RABG3C, Ras-related protein RABG3c, Arabidopsis thaliana [Q9LW76]

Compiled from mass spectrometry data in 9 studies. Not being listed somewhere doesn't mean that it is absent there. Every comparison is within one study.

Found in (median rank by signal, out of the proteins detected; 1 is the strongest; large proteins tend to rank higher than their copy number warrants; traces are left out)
seedling (Arabidopsis thaliana with Actinacidiphila bryophytorum) | no. 700 of 2400 (1 study)
seedling (Arabidopsis thaliana with Actinacidiphila cocklensis) | no. 750 of 2400 (1 study)
shoot | no. 1500 of 4100 (2 studies, 1400 to 1600)
seed | no. 3300 of 7800 (1 study)
cell suspension culture | no. 3200 of 4800 (1 study)
whole plant | no. 4600 of 7300 (2 studies, 2100 to 7100)

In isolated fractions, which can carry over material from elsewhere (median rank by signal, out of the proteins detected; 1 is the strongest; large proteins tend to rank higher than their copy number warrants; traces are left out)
leaf, membranes | no. 85 of 1500 (1 study)
leaf, Golgi apparatus | no. 200 of 730 (1 study)

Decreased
shoots of 14-day-old Arabidopsis thaliana seedlings grown on MS Gelzan plates | proUBQ10::sfGFP-MfnG (OMY-producing) vs wild type | 1.5× (n=3)